3-ketoacyl-CoA thiolase mitochondrial (Acaa2), Mesocricetus auratus

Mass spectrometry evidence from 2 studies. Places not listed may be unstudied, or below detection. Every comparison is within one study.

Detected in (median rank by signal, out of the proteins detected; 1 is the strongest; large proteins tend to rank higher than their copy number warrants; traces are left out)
inferior colliculus [#410 of 5000 (1 study)]
BHK-21 cells [#700 of 7000 (1 study)]

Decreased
hamster BHK-21 fibroblast cells | 4 °C cold exposure vs 37 °C | 1.5-fold (n=4)